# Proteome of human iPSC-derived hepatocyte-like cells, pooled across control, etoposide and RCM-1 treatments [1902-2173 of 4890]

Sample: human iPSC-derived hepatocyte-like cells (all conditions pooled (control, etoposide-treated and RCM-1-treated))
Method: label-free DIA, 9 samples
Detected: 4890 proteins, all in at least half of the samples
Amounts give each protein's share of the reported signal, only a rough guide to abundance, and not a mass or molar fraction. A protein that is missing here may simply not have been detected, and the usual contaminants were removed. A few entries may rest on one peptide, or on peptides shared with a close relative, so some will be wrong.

| symbol | protein name | abundance (ppm) |
| --- | --- | --- |
| GCHFR | GTP cyclohydrolase 1 feedback regulatory protein | 54 |
| HUWE1 | E3 ubiquitin-protein ligase HUWE1 | 54 |
| LTA4H | Leukotriene A-4 hydrolase | 54 |
| LACTB2 | Endoribonuclease LACTB2 | 54 |
| DAZAP1 | DAZ-associated protein 1 | 53 |
| UFL1 | E3 UFM1-protein ligase 1 | 53 |
| STXBP3 | Syntaxin-binding protein 3 | 53 |
| MAT2B | Methionine adenosyltransferase 2 subunit beta | 53 |
| PCNA | Proliferating cell nuclear antigen | 53 |
| GPX1 | Glutathione peroxidase 1 | 53 |
| APOB | Apolipoprotein B-100 | 53 |
| ANXA8L1 | Annexin A8-like protein 1 | 53 |
| NUP155 | Nuclear pore complex protein Nup155 | 53 |
| DCTD | Deoxycytidylate deaminase | 53 |
| PRPS1 | Ribose-phosphate pyrophosphokinase 1 | 53 |
| NUP93 | Nuclear pore complex protein Nup93 | 53 |
| AQP1 | Aquaporin-1 | 53 |
| MPC2 | Mitochondrial pyruvate carrier 2 | 53 |
| PLP2 | Proteolipid protein 2 | 53 |
| ISOC1 | Isochorismatase domain-containing protein 1 | 53 |
| PPT1 | Palmitoyl-protein thioesterase 1 | 53 |
| MYBBP1A | Myb-binding protein 1A | 53 |
| MAOB | Amine oxidase [flavin-containing] B | 53 |
| ANKFY1 | Rabankyrin-5 | 53 |
| ACSL5 | Long-chain-fatty-acid--CoA ligase 5 | 53 |
| PACS1 | Phosphofurin acidic cluster sorting protein 1 | 53 |
| UBXN4 | UBX domain-containing protein 4 | 52 |
| PGAP6 | Post-GPI attachment to proteins factor 6 | 52 |
| DYNC1I2 | Cytoplasmic dynein 1 intermediate chain 2 | 52 |
| CPD | Carboxypeptidase D | 52 |
| ANO6 | Anoctamin-6 | 52 |
| PBDC1 | Protein PBDC1 | 52 |
| DHRS7B | Dehydrogenase/reductase SDR family member 7B | 52 |
| UTRN | Utrophin | 52 |
| GCLC | Glutamate--cysteine ligase catalytic subunit | 52 |
| TMEM87B | Transmembrane protein 87B | 52 |
| AGPAT4 | 1-acyl-sn-glycerol-3-phosphate acyltransferase delta | 52 |
| ARFGAP3 | ADP-ribosylation factor GTPase-activating protein 3 | 52 |
| OSBPL8 | Oxysterol-binding protein-related protein 8 | 52 |
| SRP72 | Signal recognition particle subunit SRP72 | 52 |
| ZYX | Zyxin | 52 |
| FARSB | Phenylalanine--tRNA ligase beta subunit | 52 |
| ELMOD2 | ELMO domain-containing protein 2 | 51 |
| CLPP | ATP-dependent Clp protease proteolytic subunit, mitochondrial | 51 |
| FIS1 | Mitochondrial fission 1 protein | 51 |
| PTPA | Serine/threonine-protein phosphatase 2A activator | 51 |
| UBR4 | E3 ubiquitin-protein ligase UBR4 | 51 |
| NRBP1 | Nuclear receptor-binding protein | 51 |
| EIF4B | Eukaryotic translation initiation factor 4B | 51 |
| GPNMB | Transmembrane glycoprotein NMB | 51 |
| MGAT2 | Alpha-1,6-mannosyl-glycoprotein 2-beta-N-acetylglucosaminyltransferase | 51 |
| HLA-E | HLA class I histocompatibility antigen, alpha chain E | 51 |
| SCAMP3 | Secretory carrier-associated membrane protein 3 | 51 |
| GFM1 | Elongation factor G, mitochondrial | 51 |
| SYVN1 | E3 ubiquitin-protein ligase synoviolin | 51 |
| ANP32E | Acidic leucine-rich nuclear phosphoprotein 32 family member E | 51 |
| SLC7A5 | Large neutral amino acids transporter small subunit 1 | 50 |
| POSTN | Periostin | 50 |
| EMC8 | ER membrane protein complex subunit 8 | 50 |
| SMN1 | Survival motor neuron protein | 50 |
| HTATIP2 | Protein HTATIP2 | 50 |
| SLC30A1 | Proton-coupled zinc antiporter SLC30A1 | 50 |
| GMDS | GDP-mannose 4,6 dehydratase | 50 |
| SRRT | Serrate RNA effector molecule homolog | 50 |
| SGPL1 | Sphingosine-1-phosphate lyase 1 | 50 |
| CSDE1 | Cold shock domain-containing protein E1 | 50 |
| CPT2 | Carnitine O-palmitoyltransferase 2, mitochondrial | 50 |
| GMPPA | Mannose-1-phosphate guanylyltransferase regulatory subunit alpha | 50 |
| PURA | Transcriptional activator protein Pur-alpha | 50 |
| SIDT2 | SID1 transmembrane family member 2 | 50 |
| ABI1 | Abl interactor 1 | 50 |
| CRAT | Carnitine O-acetyltransferase | 50 |
| MFAP4 | Microfibril-associated glycoprotein 4 | 50 |
| PDCD4 | Programmed cell death protein 4 | 50 |
| PAWR | PRKC apoptosis WT1 regulator protein | 50 |
| ADPGK | ADP-dependent glucokinase | 50 |
| DIABLO | Diablo IAP-binding mitochondrial protein | 50 |
| DNPEP | Aspartyl aminopeptidase | 50 |
| PNPT1 | Polyribonucleotide nucleotidyltransferase 1, mitochondrial | 50 |
| ADA | Adenosine deaminase | 50 |
| LYPLA1 | Acyl-protein thioesterase 1 | 50 |
| RRAGA | Ras-related GTP-binding protein A | 50 |
| FKBP14 | Peptidyl-prolyl cis-trans isomerase FKBP14 | 50 |
| YES1 | Tyrosine-protein kinase Yes | 50 |
| RPL10L | Ribosomal protein uL16-like | 49 |
| NUP62 | Nuclear pore glycoprotein p62 | 49 |
| BAG6 | Large proline-rich protein BAG6 | 49 |
| GAMT | Guanidinoacetate N-methyltransferase | 49 |
| BAG3 | BAG family molecular chaperone regulator 3 | 49 |
| OXSR1 | Serine/threonine-protein kinase OSR1 | 49 |
| PSME3 | Proteasome activator complex subunit 3 | 49 |
| PPP2R5E | Serine/threonine-protein phosphatase 2A 56 kDa regulatory subunit epsilon isoform | 49 |
| PNPLA6 | Patatin-like phospholipase domain-containing protein 6 | 49 |
| TPRG1L | Tumor protein p63-regulated gene 1-like protein | 49 |
| RPL26L1 | Ribosomal protein uL24-like | 49 |
| ABCF1 | ATP-binding cassette sub-family F member 1 | 49 |
| PPP6R3 | Serine/threonine-protein phosphatase 6 regulatory subunit 3 | 49 |
| NUP205 | Nuclear pore complex protein Nup205 | 49 |
| NIF3L1 | NIF3-like protein 1 | 49 |
| TSPO | Translocator protein | 49 |
| SF3B4 | Splicing factor 3B subunit 4 | 49 |
| TMBIM6 | Bax inhibitor 1 | 49 |
| PPIF | Peptidyl-prolyl cis-trans isomerase F, mitochondrial | 48 |
| CTSS | Cathepsin S | 48 |
| ADAR | Double-stranded RNA-specific adenosine deaminase | 48 |
| SLC1A1 | Excitatory amino acid transporter 3 | 48 |
| SULT1A1 | Sulfotransferase 1A1 | 48 |
| CSNK1D | Casein kinase I isoform delta | 48 |
| OSBPL9 | Oxysterol-binding protein-related protein 9 | 48 |
| SMU1 | WD40 repeat-containing protein SMU1 | 48 |
| APOOL | MICOS complex subunit MIC27 | 48 |
| DBT | Lipoamide acyltransferase component of branched-chain alpha-keto acid dehydrogenase complex, mitochondrial | 48 |
| AIFM2 | Ferroptosis suppressor protein 1 | 48 |
| LMAN2L | VIP36-like protein | 48 |
| PIP4P1 | Type 1 phosphatidylinositol 4,5-bisphosphate 4-phosphatase | 48 |
| GOLPH3 | Golgi phosphoprotein 3 | 48 |
| PIN1 | Peptidyl-prolyl cis-trans isomerase NIMA-interacting 1 | 48 |
| NUP58 | Nucleoporin p58/p45 | 48 |
| COPS8 | COP9 signalosome complex subunit 8 | 48 |
| MCCC2 | Methylcrotonoyl-CoA carboxylase beta chain, mitochondrial | 47 |
| ADI1 | Acireductone dioxygenase | 47 |
| NQO1 | NAD(P)H dehydrogenase [quinone] 1 | 47 |
| RANBP6 | Ran-binding protein 6 | 47 |
| HPX | Hemopexin | 47 |
| SH3BGRL | Adapter SH3BGRL | 47 |
| TRIM25 | E3 ubiquitin/ISG15 ligase TRIM25 | 47 |
| UGT2A3 | UDP-glucuronosyltransferase 2A3 | 47 |
| MAGED2 | Melanoma-associated antigen D2 | 47 |
| CLDN7 | Claudin-7 | 47 |
| DAPK3 | Death-associated protein kinase 3 | 47 |
| COL12A1 | Collagen alpha-1(XII) chain | 47 |
| NT5DC2 | 5'-nucleotidase domain-containing protein 2 | 47 |
| SULT2A1 | Sulfotransferase 2A1 | 47 |
| BPNT1 | 3'(2'),5'-bisphosphate nucleotidase 1 | 47 |
| SRI | Sorcin | 47 |
| TSNAX | Translin-associated protein X | 47 |
| GPC4 | Glypican-4 | 47 |
| VBP1 | Prefoldin subunit 3 | 47 |
| G3BP2 | Ras GTPase-activating protein-binding protein 2 | 47 |
| DNAJB1 | DnaJ homolog subfamily B member 1 | 47 |
| CYP51A1 | Lanosterol 14-alpha demethylase | 47 |
| TMEM63A | Mechanosensitive cation channel TMEM63A | 47 |
| GPT2 | Alanine aminotransferase 2 | 46 |
| SNX4 | Sorting nexin-4 | 46 |
| FAM98B | Protein FAM98B | 46 |
| ARRB1 | Beta-arrestin-1 | 46 |
| ACOT7 | Cytosolic acyl coenzyme A thioester hydrolase | 46 |
| LGMN | Legumain | 46 |
| MRPL12 | Large ribosomal subunit protein bL12m | 46 |
| CRELD1 | Protein disulfide isomerase CRELD1 | 46 |
| CUL4A | Cullin-4A | 46 |
| ERLIN1 | Erlin-1 | 46 |
| RRAGB | Ras-related GTP-binding protein B | 46 |
| PTX3 | Pentraxin-related protein PTX3 | 46 |
| CXADR | Coxsackievirus and adenovirus receptor | 46 |
| CSNK2A2 | Casein kinase II subunit alpha' | 46 |
| OR2L2 | Olfactory receptor 2L2 | 46 |
| PSEN1 | Presenilin-1 | 46 |
| TRMT10C | tRNA methyltransferase 10 homolog C | 46 |
| MAIP1 | m-AAA protease-interacting protein 1, mitochondrial | 46 |
| DUOXA2 | Dual oxidase maturation factor 2 | 46 |
| PROM1 | Prominin-1 | 46 |
| GJA1 | Gap junction alpha-1 protein | 46 |
| SMIM1 | Small integral membrane protein 1 | 46 |
| RPS4Y1 | Small ribosomal subunit protein eS4, Y isoform 1 | 46 |
| ACIN1 | Apoptotic chromatin condensation inducer in the nucleus | 46 |
| ABHD10 | Palmitoyl-protein thioesterase ABHD10, mitochondrial | 46 |
| ACVR1 | Activin receptor type-1 | 46 |
| ASCC3 | Activating signal cointegrator 1 complex subunit 3 | 45 |
| SEPHS1 | Selenide, water dikinase 1 | 45 |
| DGAT1 | Diacylglycerol O-acyltransferase 1 | 45 |
| PYM1 | Partner of Y14 and mago | 45 |
| GPS1 | COP9 signalosome complex subunit 1 | 45 |
| NELFB | Negative elongation factor B | 45 |
| DPYS | Dihydropyrimidinase | 45 |
| WDR77 | Methylosome protein WDR77 | 45 |
| PPP1R12A | Protein phosphatase 1 regulatory subunit 12A | 45 |
| COPG2 | Coatomer subunit gamma-2 | 45 |
| ETFDH | Electron transfer flavoprotein-ubiquinone oxidoreductase, mitochondrial | 45 |
| SOAT1 | Sterol O-acyltransferase 1 | 45 |
| TPP2 | Tripeptidyl-peptidase 2 | 45 |
| PPIH | Peptidyl-prolyl cis-trans isomerase H | 45 |
| TMEM165 | Putative divalent cation/proton antiporter TMEM165 | 45 |
| ITPR2 | Inositol 1,4,5-trisphosphate-gated calcium channel ITPR2 | 45 |
| NDUFA12 | NADH dehydrogenase [ubiquinone] 1 alpha subcomplex subunit 12 | 45 |
| EIF2B1 | Translation initiation factor eIF2B subunit alpha | 44 |
| SLC27A3 | Long-chain fatty acid transport protein 3 | 44 |
| CLN3 | Battenin | 44 |
| ACBD3 | Golgi resident protein GCP60 | 44 |
| TNPO2 | Transportin-2 | 44 |
| RBMS3 | RNA-binding motif, single-stranded-interacting protein 3 | 44 |
| PRKACA | cAMP-dependent protein kinase catalytic subunit alpha | 44 |
| UBQLN1 | Ubiquilin-1 | 44 |
| SMURF1 | E3 ubiquitin-protein ligase SMURF1 | 44 |
| IDH3G | Isocitrate dehydrogenase [NAD] subunit gamma, mitochondrial | 44 |
| DECR2 | Peroxisomal 2,4-dienoyl-CoA reductase [(3E)-enoyl-CoA-producing] | 44 |
| TSPAN9 | Tetraspanin-9 | 44 |
| SPCS1 | Signal peptidase complex subunit 1 | 44 |
| COG6 | Conserved oligomeric Golgi complex subunit 6 | 44 |
| LARP1 | La-related protein 1 | 44 |
| PPP5C | Serine/threonine-protein phosphatase 5 | 44 |
| LAMTOR5 | Ragulator complex protein LAMTOR5 | 44 |
| LNPEP | Leucyl-cystinyl aminopeptidase | 44 |
| CELF1 | CUGBP Elav-like family member 1 | 44 |
| PLXDC2 | Plexin domain-containing protein 2 | 44 |
| CHID1 | Chitinase domain-containing protein 1 | 44 |
| ALG1 | Chitobiosyldiphosphodolichol beta-mannosyltransferase | 44 |
| SH3GLB1 | Endophilin-B1 | 44 |
| MCU | Calcium uniporter protein, mitochondrial | 44 |
| PPID | Peptidyl-prolyl cis-trans isomerase D | 43 |
| ARHGEF2 | Rho guanine nucleotide exchange factor 2 | 43 |
| CUL2 | Cullin-2 | 43 |
| MRPS23 | Small ribosomal subunit protein mS23 | 43 |
| PEX14 | Peroxisomal membrane protein PEX14 | 43 |
| ECPAS | Proteasome adapter and scaffold protein ECM29 | 43 |
| COPS6 | COP9 signalosome complex subunit 6 | 43 |
| EPHA2 | Ephrin type-A receptor 2 | 43 |
| COL14A1 | Collagen alpha-1(XIV) chain | 43 |
| TIMM50 | Mitochondrial import inner membrane translocase subunit TIM50 | 43 |
| COPS4 | COP9 signalosome complex subunit 4 | 43 |
| OVCA2 | Esterase OVCA2 | 43 |
| AGPAT3 | 1-acyl-sn-glycerol-3-phosphate acyltransferase gamma | 43 |
| FNDC3B | Fibronectin type III domain-containing protein 3B | 43 |
| PPP1CA | Serine/threonine-protein phosphatase PP1-alpha catalytic subunit | 43 |
| PPP2R5D | Serine/threonine-protein phosphatase 2A 56 kDa regulatory subunit delta isoform | 43 |
| TMEM87A | Transmembrane protein 87A | 43 |
| ECHDC1 | Ethylmalonyl-CoA decarboxylase | 43 |
| RAB4A | Ras-related protein Rab-4A | 43 |
| RPF2 | Ribosome production factor 2 homolog | 43 |
| CRABP2 | Cellular retinoic acid-binding protein 2 | 43 |
| BCL2L13 | Bcl-2-like protein 13 | 43 |
| TRA2A | Transformer-2 protein homolog alpha | 43 |
| C2orf72 | Uncharacterized protein C2orf72 | 43 |
| ALG12 | Dol-P-Man:Man(7)GlcNAc(2)-PP-Dol alpha-1,6-mannosyltransferase | 43 |
| SF3B6 | Splicing factor 3B subunit 6 | 42 |
| PTDSS2 | Phosphatidylserine synthase 2 | 42 |
| MRPS28 | Small ribosomal subunit protein bS1m | 42 |
| CLCN3 | H(+)/Cl(-) exchange transporter 3 | 42 |
| ITPA | Inosine triphosphate pyrophosphatase | 42 |
| STC2 | Stanniocalcin-2 | 42 |
| VTA1 | Vacuolar protein sorting-associated protein VTA1 homolog | 42 |
| PPM1A | Protein phosphatase 1A | 42 |
| BET1 | BET1 homolog | 42 |
| MYH14 | Myosin-14 | 42 |
| TTLL12 | Tubulin--tyrosine ligase-like protein 12 | 42 |
| PTCD3 | Small ribosomal subunit protein mS39 | 42 |
| CDS2 | Phosphatidate cytidylyltransferase 2 | 42 |
| TM9SF1 | Transmembrane 9 superfamily member 1 | 42 |
| SDC2 | Syndecan-2 | 42 |
| NECAP2 | Adaptin ear-binding coat-associated protein 2 | 42 |
| CGN | Cingulin | 42 |
| ALG3 | Dol-P-Man:Man(5)GlcNAc(2)-PP-Dol alpha-1,3-mannosyltransferase | 42 |
| MRPS22 | Small ribosomal subunit protein mS22 | 42 |
| NAA15 | N-alpha-acetyltransferase 15, NatA auxiliary subunit | 42 |
| NUCKS1 | Nuclear ubiquitous casein and cyclin-dependent kinase substrate 1 | 42 |
| RAI14 | Ankycorbin | 42 |
| IRS1 | Insulin receptor substrate 1 | 42 |
| BCAT1 | Branched-chain-amino-acid aminotransferase, cytosolic | 42 |
| GMPS | GMP synthase [glutamine-hydrolyzing] | 42 |
| DST | Dystonin | 42 |
| NUP107 | Nuclear pore complex protein Nup107 | 41 |
| CCDC112 | Coiled-coil domain-containing protein 112 | 41 |
| CAPN5 | Calpain-5 | 41 |
| CKAP5 | Cytoskeleton-associated protein 5 | 41 |
| CHORDC1 | Cysteine and histidine-rich domain-containing protein 1 | 41 |
| PIGS | GPI-anchor transamidase component PIGS | 41 |
| MTAP | S-methyl-5'-thioadenosine phosphorylase | 41 |
| SNRPA | U1 small nuclear ribonucleoprotein A | 41 |
| SNX9 | Sorting nexin-9 | 41 |
| BCL2L1 | Bcl-2-like protein 1 | 41 |
| DDRGK1 | DDRGK domain-containing protein 1 | 41 |
| NIPSNAP2 | Protein NipSnap homolog 2 | 41 |